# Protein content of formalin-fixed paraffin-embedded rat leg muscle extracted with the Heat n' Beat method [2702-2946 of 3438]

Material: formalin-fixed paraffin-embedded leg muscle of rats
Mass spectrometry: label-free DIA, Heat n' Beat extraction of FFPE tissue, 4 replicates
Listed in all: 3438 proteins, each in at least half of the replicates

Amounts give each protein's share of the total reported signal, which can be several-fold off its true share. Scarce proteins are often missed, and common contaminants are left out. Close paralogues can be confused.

| rank | symbol | accession | protein name | abundance (ppm) | detected in |
| --- | --- | --- | --- | --- | --- |
| 2702 | Ylpm1 | A0A0G2JYQ3 | YLP motif-containing protein 1 | 6.2 | 2/4 |
| 2703 | Atp2b4 | Q64542 | Plasma membrane calcium-transporting ATPase 4 | 6.2 | 4/4 |
| 2704 | Faf2 | Q5BK32 | FAS-associated factor 2 | 6.2 | 4/4 |
| 2705 | Atxn2l | A0A8J8XYP8 | Ataxin 2-like | 6.2 | 4/4 |
| 2706 | Cutc | D4A6T5 | Copper homeostasis protein cutC homolog | 6.2 | 4/4 |
| 2707 | Atxn2 | A0A8I6GHJ9 | Ataxin 2 | 6.2 | 4/4 |
| 2708 | Sumf2 | A0A1W2Q645 |  | 6.2 | 4/4 |
| 2709 | Bcas2 | B5DFM8 | Pre-mRNA-splicing factor SPF27 | 6.2 | 4/4 |
| 2710 | Lrba | A0A0G2JYR4 | Lipopolysaccharide-responsive and beige-like anchor protein | 6.2 | 3/4 |
| 2711 | Sqstm1 | O08623 | Sequestosome-1 | 6.2 | 4/4 |
| 2712 | Plgrkt | D4ACN8 | Plasminogen receptor (KT) | 6.2 | 3/4 |
| 2713 | Snx18 | D3ZZ38 | Sorting nexin | 6.2 | 4/4 |
| 2714 | Pnn | D3ZAY8 | Pinin | 6.2 | 2/4 |
| 2715 | Nif3l1 | Q4V7D6 | NIF3-like protein 1 | 6.2 | 3/4 |
| 2716 | Clint1 | A0A0G2JW94 | Clathrin interactor 1 | 6.2 | 3/4 |
| 2717 | Tacc2 | A0A0G2K598 | Transforming, acidic coiled-coil containing protein 2 | 6.2 | 4/4 |
| 2718 | Mia2 | A0A8I5ZSK4 | Melanoma inhibitory activity protein 2 | 6.2 | 3/4 |
| 2719 | Tspan8 | A0A8I5Y9E0 |  | 6.2 | 2/4 |
| 2720 | Prune1 | Q6AYG3 | Exopolyphosphatase PRUNE1 | 6.2 | 4/4 |
| 2721 | Emc4 | D4A0W1 | ER membrane protein complex subunit 4 | 6.2 | 4/4 |
| 2722 | Ggt5 | Q9QWE9 | Glutathione hydrolase 5 proenzyme | 6.1 | 4/4 |
| 2723 | Snx9 | A0A8I6A3C7 | Sorting nexin 9 | 6.1 | 4/4 |
| 2724 | Ppp6c | Q64620 | Serine/threonine-protein phosphatase 6 catalytic subunit | 6.1 | 4/4 |
| 2725 | Ddrgk1 | D3ZAS9 | DDRGK domain-containing protein 1 | 6.1 | 4/4 |
| 2726 | Pnkp | A0A8I6AJP5 | Polynucleotide kinase 3'-phosphatase | 6.1 | 2/4 |
| 2727 | Pam16 | A0A8I5ZMD9 | Presequence translocase associated motor 16 | 6.1 | 4/4 |
| 2728 | Naa35 | Q6DKG0 | N-alpha-acetyltransferase 35, NatC auxiliary subunit | 6.1 | 3/4 |
| 2729 | Eef1e1 | B2RYN3 |  | 6 | 4/4 |
| 2730 | Ero1a | Q8R4A1 | ERO1-like protein alpha | 6 | 4/4 |
| 2731 | Chchd6 | D4A7N1 | MICOS complex subunit Mic25 | 6 | 4/4 |
| 2732 | Cpsf7 | Q5XI29 | Cleavage and polyadenylation specificity factor subunit 7 | 6 | 4/4 |
| 2733 | Ugdh | G3V6C4 | UDP-glucose 6-dehydrogenase | 6 | 3/4 |
| 2734 | Commd5 | Q9ERR2 | COMM domain-containing protein 5 | 6 | 3/4 |
| 2735 | Ngly1 | Q5XI55 | Peptide-N(4)-(N-acetyl-beta-glucosaminyl)asparagine amidase | 6 | 4/4 |
| 2736 | Nagk | P81799 | N-acetyl-D-glucosamine kinase | 6 | 4/4 |
| 2737 | Cav2 | Q2IBC5 | Caveolin-2 | 6 | 4/4 |
| 2738 | Mrpl43 | D3ZXF8 | Large ribosomal subunit protein mL43 | 6 | 4/4 |
| 2739 | Armc8 | F1M943 | Armadillo repeat-containing protein 8 | 6 | 4/4 |
| 2740 | Olfml3 | B0BNI5 | Olfactomedin-like protein 3 | 6 | 3/4 |
| 2741 | Nasp | Q66HD3 | Nuclear autoantigenic sperm protein | 6 | 3/4 |
| 2742 | Dnph1 | O35820 | 5-hydroxymethyl-dUMP N-hydrolase | 6 | 4/4 |
| 2743 | Wdr82 | A0A096MJB3 |  | 6 | 4/4 |
| 2744 | Phf5a | P83871 | PHD finger-like domain-containing protein 5A | 6 | 3/4 |
| 2745 | Clpb | A0A8I5ZSR8 | ClpB family mitochondrial disaggregase | 6 | 3/4 |
| 2746 | Exoc3l2 | A0A8I6A4S8 | Exocyst complex component 3-like 2 | 6 | 2/4 |
| 2747 | Dpep1 | P31430 | Dipeptidase 1 | 6 | 4/4 |
| 2748 | Thrap3 | Q5M7V8 | Thyroid hormone receptor-associated protein 3 | 6 | 3/4 |
| 2749 | Hdhd2 | Q6AYR6 | Haloacid dehalogenase-like hydrolase domain-containing protein 2 | 6 | 4/4 |
| 2750 | Cspp1 | A0A8I5ZYD5 | Centrosome and spindle pole associated protein 1 | 6 | 3/4 |
| 2751 | Psat1 | A0A0G2K931 | Phosphoserine aminotransferase | 5.9 | 3/4 |
| 2752 | Cmas | Q5M963 | N-acylneuraminate cytidylyltransferase | 5.9 | 4/4 |
| 2753 | Tacc1 | A0A0G2K9K2 | Transforming, acidic coiled-coil containing protein 1 | 5.9 | 2/4 |
| 2754 | Nckap1 | P55161 | Nck-associated protein 1 | 5.9 | 2/4 |
| 2755 | Myo1f | A0A8I6AWI1 | Myosin IF | 5.9 | 3/4 |
| 2756 | Lactb | D3ZFJ6 | Serine beta-lactamase-like protein LACTB, mitochondrial | 5.9 | 4/4 |
| 2757 | Ppif | P29117 | Peptidyl-prolyl cis-trans isomerase F, mitochondrial | 5.9 | 3/4 |
| 2758 | Ddx23 | G3V9M1 | RNA helicase | 5.9 | 3/4 |
| 2759 | Sars2 | A0A8I5ZQR8 | Serine--tRNA ligase, mitochondrial | 5.9 | 4/4 |
| 2760 | Hdgfl2 | Q925G1 | Hepatoma-derived growth factor-related protein 2 | 5.9 | 4/4 |
| 2761 | Mtx1 | A0A0G2JU49 | Metaxin-1 | 5.9 | 3/4 |
| 2762 | Cmpk2 | D3ZC63 | UMP-CMP kinase 2, mitochondrial | 5.9 | 4/4 |
| 2763 | Eri3 | A0A1B0GWR1 | ERI1 exoribonuclease family member 3 | 5.9 | 2/4 |
| 2764 | Aif1 | P55009 | Allograft inflammatory factor 1 | 5.8 | 3/4 |
| 2765 | Selenoo | A0A0G2K1N9 |  | 5.8 | 4/4 |
| 2766 | Tsc22d1 | A0A8I6AF76 |  | 5.8 | 4/4 |
| 2767 | Rhot1 | F7EK49 | Mitochondrial Rho GTPase | 5.8 | 4/4 |
| 2768 | Ppial4g | M0RCZ9 | Peptidyl-prolyl cis-trans isomerase | 5.8 | 4/4 |
| 2769 | Mff | A0A140TAC2 | Mitochondrial fission factor | 5.8 | 4/4 |
| 2770 | Srsf4 | G3V798 | Serine and arginine rich splicing factor 4 | 5.8 | 4/4 |
| 2771 | Dr1 | Q5XI68 | Protein Dr1 | 5.8 | 2/4 |
| 2772 | Mtmr9 | Q5XIN4 |  | 5.7 | 4/4 |
| 2773 | Mapk14 | G3V617 | Mitogen-activated protein kinase 14 | 5.7 | 4/4 |
| 2774 | Ifi35 | Q5M849 |  | 5.7 | 4/4 |
| 2775 | Sae1 | Q6AXQ0 | SUMO-activating enzyme subunit 1 | 5.7 | 4/4 |
| 2776 | Mlf2 | A0A0G2K8Z8 | Myeloid leukemia factor 2 | 5.7 | 4/4 |
| 2777 | Prpsap1 | Q63468 | Phosphoribosyl pyrophosphate synthase-associated protein 1 | 5.7 | 4/4 |
| 2778 | Scly | Q68FT9 | Selenocysteine lyase | 5.7 | 3/4 |
| 2779 | Atg7 | Q641Y5 | Ubiquitin-like modifier-activating enzyme ATG7 | 5.7 | 4/4 |
| 2780 | Ppp1r12c | A0A0G2K4R1 | Protein phosphatase 1 regulatory subunit | 5.7 | 4/4 |
| 2781 | Fkbp11 | G3V7V5 | peptidylprolyl isomerase | 5.7 | 4/4 |
| 2782 | Camlg | Q6DGG9 | Guided entry of tail-anchored proteins factor CAMLG | 5.7 | 4/4 |
| 2783 | Ppcs | D4A6X7 | Phosphopantothenate--cysteine ligase | 5.7 | 3/4 |
| 2784 | Mrps18b | F6Q5K7 | Small ribosomal subunit protein mS40 | 5.7 | 4/4 |
| 2785 | Eif2b2 | A0A8I6GEG4 | Translation initiation factor eIF2B subunit beta | 5.7 | 3/4 |
| 2786 | Prph | A0A8I6AT59 | Peripherin | 5.7 | 4/4 |
| 2787 | Oxr1 | Q4V8B0 | Oxidation resistance protein 1 | 5.7 | 3/4 |
| 2788 | Rmdn1 | Q4G069 | Regulator of microtubule dynamics protein 1 | 5.7 | 3/4 |
| 2789 | Kyat3 | Q58FK9 | Kynurenine--oxoglutarate transaminase 3 | 5.6 | 3/4 |
| 2790 | Pin4 | A0A8I6GKI8 |  | 5.6 | 4/4 |
| 2791 | Unc119b | A0A0G2K351 | Malectin | 5.6 | 3/4 |
| 2792 | Npc2 | F7FJQ3 | NPC intracellular cholesterol transporter 2 | 5.6 | 2/4 |
| 2793 | Aldh18a1 | A0A8I6AAN3 | Delta-1-pyrroline-5-carboxylate synthase | 5.6 | 4/4 |
| 2794 | Tbce | Q5FVQ9 | Tubulin-specific chaperone E | 5.6 | 4/4 |
| 2795 | Ttc1 | Q66H09 | Tetratricopeptide repeat protein 1 | 5.6 | 4/4 |
| 2796 | Coa3 | D3Z9I1 | Cytochrome c oxidase assembly factor 3 | 5.6 | 3/4 |
| 2797 | Mrps30 | A0A8I6AUY4 | Mitochondrial ribosomal protein S30 | 5.6 | 4/4 |
| 2798 | Ilvbl | D4ACG2 | 2-hydroxyacyl-CoA lyase 2 | 5.6 | 4/4 |
| 2799 | Ablim1 | A0A8I6A592 | Actin-binding LIM protein 1 | 5.6 | 4/4 |
| 2800 | Gucy1b1 | P20595 | Guanylate cyclase soluble subunit beta-1 | 5.6 | 4/4 |
| 2801 | Ehhadh | P07896 | Peroxisomal bifunctional enzyme | 5.6 | 2/4 |
| 2802 | Nfix | A0A8I6G7L6 | Nuclear factor 1 | 5.6 | 3/4 |
| 2803 | Scrib | A0A8I6ABB5 | Protein scribble homolog | 5.5 | 2/4 |
| 2804 | Pip4p2 | Q4V888 | Type 2 phosphatidylinositol 4,5-bisphosphate 4-phosphatase | 5.5 | 4/4 |
| 2805 | Birc6 | A0A0G2JZ53 | Dual E2 ubiquitin-conjugating enzyme/E3 ubiquitin-protein ligase BIRC6 | 5.5 | 4/4 |
| 2806 | Ppp1r14b | Q8K3F3 | Protein phosphatase 1 regulatory subunit 14B | 5.5 | 4/4 |
| 2807 | Plod3 | Q5U367 | Multifunctional procollagen lysine hydroxylase and glycosyltransferase LH3 | 5.5 | 4/4 |
| 2808 | Tppp | D3ZQL7 | Tubulin polymerization-promoting protein | 5.5 | 2/4 |
| 2809 | Commd9 | Q3MIE7 | COMM domain containing 9 | 5.5 | 4/4 |
| 2810 | Csrp2 | Q62908 | Cysteine and glycine-rich protein 2 | 5.5 | 3/4 |
| 2811 | Pdp2 | O88484 | [Pyruvate dehydrogenase [acetyl-transferring]]-phosphatase 2, mitochondrial | 5.5 | 3/4 |
| 2812 | Rsl1d1 | A0A0G2JU03 |  | 5.5 | 4/4 |
| 2813 | Necap2 | Q6P756 | Adaptin ear-binding coat-associated protein 2 | 5.5 | 2/4 |
| 2814 | Cd48 | P10252 | CD48 antigen | 5.4 | 3/4 |
| 2815 | Apob | A0A8I6AJ20 |  | 5.4 | 2/4 |
| 2816 | Stx4 | A0A8I5XA32 | Syntaxin 4 | 5.4 | 4/4 |
| 2817 | Stt3b | B2RYD7 | Dolichyl-diphosphooligosaccharide--protein glycosyltransferase subunit STT3B | 5.4 | 3/4 |
| 2818 | Nmi | A0A8I6A371 | N-myc (and STAT) interactor | 5.4 | 2/4 |
| 2819 | Fdxr | P56522 | NADPH:adrenodoxin oxidoreductase, mitochondrial | 5.4 | 3/4 |
| 2820 | Gc | Q68FY4 |  | 5.4 | 3/4 |
| 2821 | Grsf1 | A0A0G2JTY6 | G-rich sequence factor 1 | 5.3 | 4/4 |
| 2822 | Gsdmd | A0A096MJ11 | Gasdermin D | 5.3 | 3/4 |
| 2823 | Mrpl10 | P0C2C4 | Large ribosomal subunit protein uL10m | 5.3 | 3/4 |
| 2824 | Tpp2 | Q64560 | Tripeptidyl-peptidase 2 | 5.3 | 4/4 |
| 2825 | Mrps7 | Q5I0K8 | Small ribosomal subunit protein uS7m | 5.3 | 4/4 |
| 2826 | Atad3a | Q3KRE0 | ATPase family AAA domain-containing protein 3A | 5.3 | 4/4 |
| 2827 | Flad1 | A0A8I6AD19 |  | 5.3 | 4/4 |
| 2828 | Abhd16a | Q6MG55 | Phosphatidylserine lipase ABHD16A | 5.3 | 4/4 |
| 2829 | Hebp1 | B4F7C7 | Heme-binding protein 1 | 5.3 | 3/4 |
| 2830 | Bdh2 | D4A1J4 | Dehydrogenase/reductase SDR family member 6 | 5.3 | 2/4 |
| 2831 | Gigyf2 | A0A8I5ZS67 | GRB10 interacting GYF protein 2 | 5.3 | 4/4 |
| 2832 | Gls | P13264 | Glutaminase kidney isoform, mitochondrial | 5.2 | 2/4 |
| 2833 | Dnah8 | F1MAM6 | Dynein, axonemal, heavy chain 8 | 5.2 | 3/4 |
| 2834 | Pelo | Q5XIP1 | Protein pelota homolog | 5.2 | 4/4 |
| 2835 | Nup133 | A0A8I6A4B0 | Nucleoporin 133 | 5.2 | 3/4 |
| 2836 | P33monox | Q5U2R6 | Putative monooxygenase p33MONOX | 5.2 | 3/4 |
| 2837 | Plekho2 | A0A8I6APP3 |  | 5.2 | 3/4 |
| 2838 | Atl3 | A0A0G2JSS9 | Atlastin GTPase 3 | 5.2 | 4/4 |
| 2839 | ENSRNOG00000066380 | A0A0G2K828 | Ig-like domain-containing protein | 5.2 | 3/4 |
| 2840 | Poglut3 | Q566E5 | Protein O-glucosyltransferase 3 | 5.2 | 3/4 |
| 2841 | Pip4k2b | O88377 | Phosphatidylinositol 5-phosphate 4-kinase type-2 beta | 5.2 | 4/4 |
| 2842 | Mrpl49 | A0A8I6AG94 | Large ribosomal subunit protein mL49 | 5.2 | 4/4 |
| 2843 | Hmox2 | P23711 | Heme oxygenase 2 | 5.2 | 4/4 |
| 2844 | Cyp2c7 | P05179 | Cytochrome P450 2C7 | 5.2 | 2/4 |
| 2845 | Pir | Q5M827 | Pirin | 5.2 | 4/4 |
| 2846 | Gfpt1 | P82808 | Glutamine--fructose-6-phosphate aminotransferase [isomerizing] 1 | 5.1 | 4/4 |
| 2847 | AABR07061001.1 | A0A0G2K3L5 | Ig-like domain-containing protein | 5.1 | 3/4 |
| 2848 | Gusb | P06760 | Beta-glucuronidase | 5.1 | 3/4 |
| 2849 | Rnps1 | Q6AYK1 | RNA-binding protein with serine-rich domain 1 | 5.1 | 3/4 |
| 2850 | Ndufa11 | Q80W89 | NADH dehydrogenase [ubiquinone] 1 alpha subcomplex subunit 11 | 5.1 | 4/4 |
| 2851 | Rab24 | A0A096MKB0 | RAB24, member RAS oncogene family | 5.1 | 4/4 |
| 2852 | Cdc42bpb | Q7TT49 | Serine/threonine-protein kinase MRCK beta | 5.1 | 4/4 |
| 2853 | Nck1 | B2RZ33 | Cytoplasmic protein | 5.1 | 3/4 |
| 2854 | Hectd1 | A0A8I5ZNU0 | E3 ubiquitin-protein ligase | 5.1 | 4/4 |
| 2855 | Nbas | F1M0U5 | NBAS subunit of NRZ tethering complex | 5.1 | 4/4 |
| 2856 | Arfip1 | A0A8L2Q6T7 | ADP-ribosylation factor interacting protein 1 | 5.1 | 4/4 |
| 2857 | Cygb | Q921A4 | Cytoglobin | 5.1 | 3/4 |
| 2858 | Pdxp | Q8VD52 | Chronophin | 5.1 | 4/4 |
| 2859 | Mrpl41 | Q5BJX1 | Large ribosomal subunit protein mL41 | 5.1 | 4/4 |
| 2860 | Synpo2 | D4A702 | Synaptopodin-2 | 5.1 | 3/4 |
| 2861 | Elac2 | A0A8I6AHK2 | Zinc phosphodiesterase ELAC protein 2 | 5.1 | 3/4 |
| 2862 | Prkag1 | P80385 | 5'-AMP-activated protein kinase subunit gamma-1 | 5.1 | 4/4 |
| 2863 | Washc4 | D4A7I6 | WASH complex subunit 4 | 5 | 3/4 |
| 2864 | Chtopl1 | M0RDD7 | Chromatin target of PRMT1-like 1 | 5 | 4/4 |
| 2865 | Ptpn1 | P20417 | Tyrosine-protein phosphatase non-receptor type 1 | 5 | 2/4 |
| 2866 | Hip1 | A0A8I5Y6T0 | Huntingtin-interacting protein 1 | 5 | 4/4 |
| 2867 | Epb41 | A0A8I5Y1T6 | Protein 4.1 | 5 | 4/4 |
| 2868 | Card19 | A0A0G2K7J6 | Caspase recruitment domain-containing protein 19 | 5 | 2/4 |
| 2869 | Ace | P47820 | Angiotensin-converting enzyme | 5 | 4/4 |
| 2870 | Dnajb12 | F7F4L4 | DnaJ heat shock protein family (Hsp40) member B12 | 5 | 3/4 |
| 2871 | Exosc8 | D4AE98 | Ribosomal RNA-processing protein 43 | 5 | 3/4 |
| 2872 | Sec61b | B2RZD1 |  | 5 | 3/4 |
| 2873 | Fgl2 | G3V7P2 | Fibrinogen-like 2 | 5 | 3/4 |
| 2874 | Cdc42ep4 | B1WC33 | CDC42 effector protein 4 | 5 | 3/4 |
| 2875 | Tap1 | P36370 | Antigen peptide transporter 1 | 4.9 | 3/4 |
| 2876 | Ptk2 | O35346 | Focal adhesion kinase 1 | 4.9 | 4/4 |
| 2877 | Rprd1b | B5DEK0 | Regulation of nuclear pre-mRNA domain-containing protein | 4.9 | 3/4 |
| 2878 | Azgp1 | Q63678 | Zinc-alpha-2-glycoprotein | 4.9 | 4/4 |
| 2879 | Hmbs | P19356 | Porphobilinogen deaminase | 4.9 | 4/4 |
| 2880 | Mtmr2 | A0A8I5ZTB8 |  | 4.9 | 3/4 |
| 2881 | Wdr44 | Q9R037 | WD repeat-containing protein 44 | 4.9 | 3/4 |
| 2882 | Trappc12 | D3ZE49 | Trafficking protein particle complex subunit 12 | 4.9 | 2/4 |
| 2883 | Minpp1 | O35217 | Multiple inositol polyphosphate phosphatase 1 | 4.9 | 3/4 |
| 2884 | Thumpd1 | Q5M943 | THUMP domain-containing protein 1 | 4.9 | 2/4 |
| 2885 | Esyt2 | A0A8I6A660 | Extended synaptotagmin-2 | 4.9 | 2/4 |
| 2886 | Exosc1 | M0R5B6 | Exosome component 1 | 4.9 | 2/4 |
| 2887 | Lamtor2 | A0A1B0GWT7 | Late endosomal/lysosomal adaptor, MAPK and MTOR activator 2 | 4.9 | 4/4 |
| 2888 | Ankrd28 | A0A8I5ZRD0 | Serine/threonine-protein phosphatase 6 regulatory ankyrin repeat subunit A | 4.8 | 4/4 |
| 2889 | Nup210 | P11654 | Nuclear pore membrane glycoprotein 210 | 4.8 | 2/4 |
| 2890 | Psmb8 | P28064 | Proteasome subunit beta type-8 | 4.8 | 4/4 |
| 2891 | Copg2 | A0A0H2UHV9 | Coatomer subunit gamma | 4.8 | 4/4 |
| 2892 | Tsg101 | Q6IRE4 | Tumor susceptibility gene 101 protein | 4.8 | 3/4 |
| 2893 | Pdcd2l | D3ZSC2 | Programmed cell death 2-like | 4.8 | 2/4 |
| 2894 | Hspa14 | Q6AYB4 | Heat shock 70 kDa protein 14 | 4.8 | 3/4 |
| 2895 | Nt5c2 | A0A8L2QH70 | Cytosolic purine 5'-nucleotidase | 4.8 | 3/4 |
| 2896 | Nudcd3 | A0A8I5Y9V8 | NudC domain containing 3 | 4.8 | 4/4 |
| 2897 | Ndufaf5 | B2GV71 | Arginine-hydroxylase NDUFAF5, mitochondrial | 4.8 | 4/4 |
| 2898 | ENSRNOG00000066901 | A0A8I6A2W1 | Histone H2B | 4.8 | 4/4 |
| 2899 | Nucks1 | Q9EPJ0 | Nuclear ubiquitous casein and cyclin-dependent kinase substrate 1 | 4.8 | 4/4 |
| 2900 | Galt | P43424 | Galactose-1-phosphate uridylyltransferase | 4.8 | 4/4 |
| 2901 | Rap2a | A0A0G2JTW1 |  | 4.8 | 4/4 |
| 2902 | Ephx1 | P07687 | Epoxide hydrolase 1 | 4.7 | 3/4 |
| 2903 | Lrrfip2 | A0A8I5ZMY2 | Leucine-rich repeat flightless-interacting protein 2 | 4.7 | 4/4 |
| 2904 | Mrps17 | D3ZTR1 |  | 4.7 | 4/4 |
| 2905 | Cpsf4 | Q5FVR7 | Cleavage and polyadenylation specificity factor subunit 4 | 4.7 | 3/4 |
| 2906 | Chmp3 | Q8CGS4 | Charged multivesicular body protein 3 | 4.7 | 4/4 |
| 2907 | Rab3gap2 | F1LMT8 | RAB3 GTPase activating non-catalytic protein subunit 2 | 4.7 | 3/4 |
| 2908 | Ppat | P35433 | Amidophosphoribosyltransferase | 4.7 | 4/4 |
| 2909 | Polr1c | Q5RJK9 |  | 4.6 | 4/4 |
| 2910 | Mybbp1a | O35821 | Myb-binding protein 1A | 4.6 | 4/4 |
| 2911 | Prkcd | P09215 | Protein kinase C delta type | 4.6 | 3/4 |
| 2912 | Fkbp8 | Q3B7U9 | Peptidyl-prolyl cis-trans isomerase FKBP8 | 4.6 | 3/4 |
| 2913 | Sec24b | A0A8I6AF73 | SEC24 homolog B, COPII coat complex component | 4.6 | 4/4 |
| 2914 | Tmco1 | Q5I0H4 | Calcium load-activated calcium channel | 4.6 | 3/4 |
| 2915 | Fgf1 | P61149 | Fibroblast growth factor 1 | 4.6 | 3/4 |
| 2916 | Gstk1 | P24473 | Glutathione S-transferase kappa 1 | 4.6 | 4/4 |
| 2917 | Rpa1 | A0A0G2KAT3 | Replication protein A subunit | 4.6 | 4/4 |
| 2918 | Nup155 | P37199 | Nuclear pore complex protein Nup155 | 4.6 | 3/4 |
| 2919 | Psmg1 | D4AAH6 | Proteasome assembly chaperone 1 | 4.6 | 4/4 |
| 2920 | Nxf1 | A0A8I5ZVD9 | Nuclear RNA export factor 1 | 4.6 | 2/4 |
| 2921 | Rab3gap1 | A0A0G2JXA1 | Rab3 GTPase-activating protein catalytic subunit | 4.6 | 2/4 |
| 2922 | Pnpt1 | A0A8I5ZRL9 | polyribonucleotide nucleotidyltransferase | 4.6 | 3/4 |
| 2923 | Hdhd3 | B2RYT7 |  | 4.6 | 3/4 |
| 2924 | Sh3glb2 | A0A0G2K9P4 |  | 4.6 | 4/4 |
| 2925 | Ro60 | D3ZRN5 | RNA-binding protein RO60 | 4.5 | 4/4 |
| 2926 | Prkra | G3V7J2 | Interferon-inducible double-stranded RNA-dependent protein kinase activator A | 4.5 | 4/4 |
| 2927 | Slc30a9 | A0A8I5ZUD8 | Proton-coupled zinc antiporter SLC30A9, mitochondrial | 4.5 | 4/4 |
| 2928 | Fcn2 | P57756 | Ficolin-2 | 4.5 | 3/4 |
| 2929 | Myo1e | Q63356 | Unconventional myosin-Ie | 4.5 | 3/4 |
| 2930 | Supt4h1 | B5DEM7 | SPT4 homolog, DSIF elongation factor subunit | 4.5 | 4/4 |
| 2931 | Cd74 | P10247 | H-2 class II histocompatibility antigen gamma chain | 4.5 | 2/4 |
| 2932 | Exoc6 | O54923 | Exocyst complex component 6 | 4.5 | 4/4 |
| 2933 | Serpina6 | P31211 | Corticosteroid-binding globulin | 4.5 | 4/4 |
| 2934 | Nemf | A0A8I6A2E1 | Ribosome quality control complex subunit NEMF | 4.5 | 4/4 |
| 2935 | Chmp2a | A0A8I5ZY10 | Charged multivesicular body protein 2A | 4.5 | 4/4 |
| 2936 | Dctn4 | Q9QUR2 | Dynactin subunit 4 | 4.5 | 3/4 |
| 2937 | Trappc1 | Q2KMM2 | Trafficking protein particle complex subunit 1 | 4.5 | 3/4 |
| 2938 | Acbd3 | G3V6E4 |  | 4.5 | 4/4 |
| 2939 | Srm | M0RCX8 | Spermidine synthase | 4.5 | 2/4 |
| 2940 | Snapin | P60192 | SNARE-associated protein Snapin | 4.5 | 4/4 |
| 2941 | Chmp2b | F1M8B7 | Charged multivesicular body protein 2B | 4.5 | 4/4 |
| 2942 | Fmr1 | Q80WE1 | Fragile X messenger ribonucleoprotein 1 | 4.4 | 3/4 |
| 2943 | B0BNC9 | B0BNC9 | Quinone oxidoreductase-like protein 2 | 4.4 | 2/4 |
| 2944 | Gykl1 | D3Z8F7 | glycerol kinase | 4.4 | 2/4 |
| 2945 | Rps6ka4 | D3ZSB7 | Ribosomal protein S6 kinase | 4.4 | 3/4 |
| 2946 | Gpcpd1 | Q80VJ4 | Glycerophosphocholine phosphodiesterase GPCPD1 | 4.4 | 4/4 |